Neu4 Sialidase-4 in Mus musculus

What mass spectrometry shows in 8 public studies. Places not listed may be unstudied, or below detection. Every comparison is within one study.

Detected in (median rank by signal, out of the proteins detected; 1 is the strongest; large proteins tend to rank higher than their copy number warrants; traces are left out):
- microglia  rank 2800 of 6100 (8 studies, middle half 2600 to 3100)
- cultured microglia  rank 3600 of 7000 (1 study)

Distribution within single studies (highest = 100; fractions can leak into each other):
- microglia 100, cultured microglia 72

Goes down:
- APP NL-G-F knock-in vs wild type, 12 months old, in CD11b-positive microglia isolated from cerebrum of mice: 1.9× (n=3)
- Cln3Δex7/8 homozygous vs control, at 3 months of age, in acutely isolated (CD11b MACS) microglia from mice: 3.8× (n=5)
- Cln3Δex7/8 homozygous vs control, at 12 months of age, in acutely isolated (CD11b MACS) microglia from mice: 3× (n=4)